**Mus musculus Patatin-like phospholipase domain-containing protein 2 (Pnpla2) [Q8BJ56]**

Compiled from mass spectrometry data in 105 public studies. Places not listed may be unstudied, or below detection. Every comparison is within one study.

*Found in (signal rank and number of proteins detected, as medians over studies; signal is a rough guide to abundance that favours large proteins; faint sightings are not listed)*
* subcutaneous adipose tissue — rank 430 of 6200 (2 studies, 380 to 470)
* adipose tissue — rank 450 of 6500 (1 study)
* visceral adipose tissue — rank 580 of 6300 (2 studies, 450 to 700)
* brown adipose tissue — rank 580 of 3800 (12 studies, middle half 460 to 730)
* subcutaneous white adipose tissue — rank 780 of 6100 (3 studies, 460 to 920)
* gonadal adipose tissue — rank 910 of 6400 (1 study)
* epididymal white adipose tissue — rank 830 of 4800 (5 studies, 590 to 1600)
* gonadal white adipocytes — rank 1200 of 7600 (1 study)
* stomach — rank 1800 of 7700 (1 study)
* mammary xenograft tumor (Homo sapiens with Mus musculus) — rank 2000 of 8100 (1 study)
* Hoxb8-derived neutrophils — rank 1500 of 3900 (1 study)
* 3T3-L1 adipocytes — rank 1300 of 2200 (1 study)
* diaphragm — rank 2400 of 6100 (1 study)
* IMG microglial cells — rank 3200 of 8100 (1 study)
* microglia — rank 3500 of 8500 (2 studies, 2200 to 4700)
* sciatic nerve — rank 3200 of 6700 (2 studies, 1900 to 4400)
* soleus muscle — rank 2700 of 4500 (2 studies)
* ovary — rank 3600 of 7900 (1 study)
* skeletal muscle — rank 3300 of 6600 (2 studies, 2600 to 3900)
* jejunum — rank 3600 of 7600 (2 studies)
* kidney — rank 3400 of 6300 (2 studies, 2800 to 4000)
* pancreatic cancer cells — rank 3700 of 7100 (1 study)
* heart — rank 3200 of 5500 (5 studies, 1900 to 3500)
* aorta — rank 3000 of 4800 (1 study)
* lung neutrophils — rank 2800 of 4200 (1 study)
* small intestine — rank 3800 of 6900 (1 study)
* γδT17 cells — rank 3500 of 6100 (1 study)
* bone marrow-derived macrophages — rank 4100 of 7800 (3 studies, 3800 to 5000)
* blood myeloid cells — rank 3600 of 6000 (1 study)
* testis — rank 4300 of 8400 (1 study)
* mast cells — rank 3800 of 6600 (1 study)
* heart left ventricle — rank 3300 of 5100 (2 studies, 3300 to 3400)
* liver — rank 4000 of 7400 (8 studies, middle half 3500 to 4800)
* spinal cord macrophages — rank 4500 of 8400 (1 study)
* lung adenocarcinoma cells — rank 3700 of 5500 (1 study)
* colon epithelial cells — rank 4400 of 7300 (2 studies, 3700 to 5000)
* thoracic aorta — rank 4600 of 7900 (1 study)
* hematopoietic progenitor cells — rank 4200 of 6600 (1 study)
* colon epithelium (Mus musculus with Citrobacter rodentium) — rank 4200 of 6300 (1 study)
* liver sinusoidal endothelial cells — rank 4200 of 6500 (1 study)
* intestine — rank 4800 of 8000 (1 study)
* immortalized bone marrow-derived macrophages — rank 4200 of 6300 (1 study)
* B16-F10 cells — rank 4800 of 7400 (1 study)
* cultured microglia — rank 4700 of 7000 (1 study)
* embryonic fibroblasts — rank 4600 of 6700 (1 study)
* BV-2 cells — rank 5100 of 8100 (1 study)
* bone marrow — rank 5100 of 7600 (2 studies, 4400 to 5900)
* intestinal epithelial cells — rank 5000 of 7300 (1 study)
* embryonic stem cells — rank 5200 of 7700 (2 studies, 4900 to 5600)
* glomeruli — rank 6400 of 9700 (1 study)
* lung — rank 6800 of 9700 (1 study)

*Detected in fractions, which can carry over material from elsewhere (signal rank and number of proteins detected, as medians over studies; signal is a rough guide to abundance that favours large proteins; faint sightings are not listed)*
* brain endothelial cells, extracellular vesicles — rank 660 of 4900 (1 study)
* bone marrow, membranes — rank 2600 of 8900 (1 study)

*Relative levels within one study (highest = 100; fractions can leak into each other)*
* gonadal adipose tissue 100, subcutaneous white adipose tissue 93, kidney 38, spleen 37, down to stomach 6
* sciatic nerve 100, paw skin 23
* fractions of 4T1 cells: blebbisomes 100, large extracellular vesicles 60, small extracellular vesicles 42

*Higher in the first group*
* primary B cells from mouse lymph nodes, activated in culture; LPS + IL-4 stimulation vs naive: 5.9x (n=3)
* CD19+ B cells sorted from lymph nodes of adult C57BL/6 mice; LPS and IL-4 (24 h) vs naive: 1.7x (n=3)
* splenic CD23+ B cells from mice, purified and stimulated in vitro; TLR9 ligand added vs none, in wild-type B cells stimulated with anti-IgM and anti-CD40: 1.8x (n=4)
* splenic CD23+ B cells from mice, purified and stimulated in vitro; TLR9 ligand added vs none, in Rock1 knockout B cells stimulated with anti-IgM and anti-CD40: 1.8x (n=4)
* bone marrow-derived macrophages differentiated in vitro with M-CSF from C57BL/6J mice; LPS plus dexamethasone vs LPS alone (24 h): 4.1x (n=4)
* primary CD4+ T cells from mice transduced with an empty vector; CD3/CD28 activation for 24 h vs non-stimulated, empty vector: 1.6x (n=4)
* primary CD4+ T cells from mice transduced with an empty vector; CD3/CD28 activation for 48 h vs non-stimulated, empty vector: 1.6x (n=4)
* in vitro activated cytotoxic T lymphocytes from mouse, maintained in IL-2; Usp30 knockout vs wild type, IL-2 maintained: 1.8x (n=4)
* in vitro activated cytotoxic T lymphocytes from mouse, maintained in IL-2; Usp30 knockout vs wild type, both restimulated with anti-CD3 for 4.5 h: 1.8x (n=4)
* in vitro activated cytotoxic T lymphocytes from mouse, maintained in IL-2; Usp30 knockout vs wild type, both restimulated with anti-CD3 for 4.5 h plus cycloheximide: 3.4x (n=4)
* mouse embryonic fibroblasts and early iPSC colonies during reprogramming with Yamanaka factors; day 3 vs day 0 of reprogramming, wild-type: quantified only in WT day 3 (n=3)
* mouse Hepa1-6 hepatoma cells; 6-AN/Cys@ZIF-8 (24 h) vs untreated: 1.5x (n=4)
* neutrophils differentiated from mouse Hoxb8 cells for 4 days vs mouse Hoxb8 cell-derived progenitors, before differentiation; day 4 neutrophils vs day 0 progenitors, control cells: 8.1x (n=3)
* cultured mouse keratinocytes co-cultured with dermal fibroblasts; Foxn1 overexpression vs GFP control, both in normoxia: 3.3x
* cultured mouse keratinocytes co-cultured with dermal fibroblasts; Foxn1 overexpression vs GFP control, both in hypoxia: 4.7x
* kidney of adult male C57Bl6 mice; 30% caloric restriction vs ad libitum feeding, both with vehicle: quantified only in restriction + vehicle (n=5)
* kidney of C57BL/6J mice; 4 weeks vs 1 week of age: 2.7x (n=10)
* kidney of adult male C57BL/6 mice; sepsis-associated acute kidney injury vs sepsis without kidney injury, both 24 h after LPS: 5.9x (n=6)
* kidney of male mice; ischemia-reperfusion injury vs sham, both on control diet: 1.9x (n=3)
* mouse kidney medullary (KM) cells; ethanol vs untreated, in Bbs4 knockout cells: quantified only in Bbs4 KO EtOH (n=3)
* liver of mice; CDAHFD vs regular chow: 2.3x (n=6)
* liver of mice; liver-specific Lonp1 knockout vs wild type: 4.5x (n=3)
* liver of mice; high-fat diet vs normal chow diet: 1.6x (n=8)
* mouse MBEC4 brain microvascular endothelial cells; low arginine vs normal arginine medium, both with DMSO: 1.5x (n=3)
* mouse MBEC4 brain microvascular endothelial cells; low arginine vs normal arginine medium, both with GCN2iB: 1.7x (n=3)
* mouse NIH-3T3 fibroblasts; valinomycin with oleic acid vs valinomycin alone: quantified only in Valinomycin + oleic acid (n=3)
* sorted male germ cells from mouse testis; round spermatids vs late diplotene spermatocytes: 2.8x (n=3)
* subcutaneous white adipose tissue of male C57BL/6J mice; cold (5 °C) vs thermoneutral (30 °C), 3 weeks: 1.9x (n=5)

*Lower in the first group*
* 3T3-L1 adipocytes differentiated in culture; Lactobacillus reuteri lysate vs untreated, day 8 of differentiation: 4.9x (n=4)
* B cells purified from lymph nodes of adult C57BL/6 mice; anti-CD40 (40 h) vs naive: 2.6x (n=3)
* B cells purified from lymph nodes of adult C57BL/6 mice; anti-IgM (40 h) vs naive: 3.3x (n=3)
* B cells purified from lymph nodes of adult C57BL/6 mice; anti-IgM + anti-CD40 (40 h) vs naive: 1.9x (n=3)
* B cells purified from lymph nodes of adult C57BL/6 mice; anti-IgM + anti-CD40 + IL-4 (40 h) vs naive: 1.8x (n=3)
* cytoplasmic fraction of bone marrow cells from INR leukemic mice co-cultured with bone marrow endothelial cells; Compound 27 Elovl1 inhibitor (5 days) vs vehicle: 1.6x (n=3)
* interscapular brown adipose tissue of mice; high-fat diet vs normal chow diet: 1.6x (n=4)
* EpCAM+ colonic epithelial cells sorted from distal colon of C57BL/6 mice; wild-type C. rodentium-attached cells (6 dpi) vs uninfected: 1.4x (n=3)
* in vitro activated cytotoxic T lymphocytes from mouse, maintained in IL-2; cycloheximide vs none, during 4.5 h anti-CD3 restimulation, wild type: 2.1x (n=4)
* epididymal visceral white adipose tissue of mice; 4 weeks high-fat diet then 4 weeks chow vs 8 weeks regular chow: 3.8x (n=5)
* inguinal white adipose tissue of adult male C57BL/6J mice; high-fat diet-induced obesity vs chow-fed control: 2.2x (n=5)
* livers of adult female mice after 24 h fasting; hepatocyte Tsc1 knockout vs wild type: 1.5x (n=4)
* livers of adult female mice after 24 h fasting; hepatocyte Tsc1 knockout with RagA GTP vs wild type: 2.6x (n=4)
* right ventricle of adult mice; chronic hypoxia vs standard chow diet (normoxia): 1.9x (n=4)
* visceral white adipose tissue of adult male C57BL/6 mice; high-fat diet vs control diet: 2.5x (n=6)
* visceral white adipose tissue of adult male C57BL/6 mice; high-fat diet in low responders vs control diet: 2.3x (n=6)

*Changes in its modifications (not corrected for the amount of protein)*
* S406 phosphorylation (Q8BJ56): mouse NMuMG mammary epithelial cells stably expressing the indicated construct; Fgfr2 lacking exon 18 vs full-length Fgfr2: 1.6x lower (n=4)
* S430 phosphorylation (Q8BJ56): mouse 3T3-L1 adipocytes differentiated in culture; chronic insulin vs untreated, both insulin-stimulated: 2.4x lower (n=4)
* S430 phosphorylation (Q8BJ56): mouse 3T3-L1 adipocytes differentiated in culture; dexamethasone vs untreated, both insulin-stimulated: 20x higher (n=4)
* S430 phosphorylation (Q8BJ56): mouse 3T3-L1 adipocytes differentiated in culture; antimycin A vs untreated, both insulin-stimulated: 3.7x higher (n=4)
* S430 phosphorylation (Q8BJ56): mouse 3T3-L1 adipocytes differentiated in culture; dexamethasone vs untreated, both unstimulated: 15x higher (n=4)
* S430 phosphorylation (Q8BJ56): mouse 3T3-L1 adipocytes differentiated in culture; antimycin A vs untreated, both unstimulated: 3.3x higher (n=4)
* S430 phosphorylation (Q8BJ56): mouse embryonic stem cells grown in SILAC medium; etoposide (0.5 µM, 4 h) vs untreated: 1.7x higher (n=2)
* S468 phosphorylation (Q8BJ56): mouse 3T3-L1 adipocytes differentiated in culture; chronic insulin vs untreated, both insulin-stimulated: 11x lower (n=4)
* S468 phosphorylation (Q8BJ56): mouse 3T3-L1 adipocytes differentiated in culture; dexamethasone vs untreated, both insulin-stimulated: 2.4x higher (n=4)